Title: Arabidopsis thaliana alpha/beta-Hydrolases superfamily protein (At5g51180) [AT5G51180]

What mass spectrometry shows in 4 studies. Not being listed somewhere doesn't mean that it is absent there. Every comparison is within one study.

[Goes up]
- roots of 11-day-old Arabidopsis thaliana seedlings | 10 mM KNO3 vs 1 mM KNO3, in anac mutant | 110× (n=3)

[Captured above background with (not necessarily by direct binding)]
- streptavidin pull-downs of biotinylated proteins from 4-day-old Arabidopsis thaliana seedlings | PNET1-TurboID pull-down vs wild type | quantified only in PNET1-TurboID (n=2)
- streptavidin pull-downs of biotinylated proteins from Arabidopsis thaliana seedlings | Turbo-FMT pull-down vs Turbo-YFP pull-down | 2.1× (n=3)

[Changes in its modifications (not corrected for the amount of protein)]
- K272 ubiquitination (K-ε-GG) (AT5G51180): 10-day-old Arabidopsis thaliana seedlings | dexamethasone (10 µM, 6 h, VND7 induction) vs mock, in VND7-VP16-GR line | 2.1× higher (n=4)